Pentatricopeptide repeat-containing protein At1g01970 (At1g01970), Arabidopsis thaliana

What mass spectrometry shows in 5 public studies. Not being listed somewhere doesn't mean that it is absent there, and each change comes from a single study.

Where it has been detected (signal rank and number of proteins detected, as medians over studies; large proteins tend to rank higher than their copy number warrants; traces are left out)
• whole plant | no. 6900 of 10000 (1 study)

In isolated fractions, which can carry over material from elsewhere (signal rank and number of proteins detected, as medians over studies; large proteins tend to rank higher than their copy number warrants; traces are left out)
• leaf, membranes | no. 340 of 1500 (1 study)

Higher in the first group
• 24 h white light vs 0 h (etiolated) — whole seedlings of Arabidopsis thaliana Col-0 grown 3 days in the dark — 8.2-fold (n=3)

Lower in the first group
• pNHP1 line vs wild type — leaves of 28-day-old Arabidopsis thaliana plants — 2.2-fold (n=3)
• pNHP2 line vs wild type — leaves of 28-day-old Arabidopsis thaliana plants — 2.1-fold (n=3)
• nitrogen starvation vs control with nitrogen — Arabidopsis thaliana Col-0 plants — 4.9-fold (n=4)
• nitrogen starvation vs control with nitrogen, in atg7 knockout — Arabidopsis thaliana plants — quantified only in atg7 control (n=4)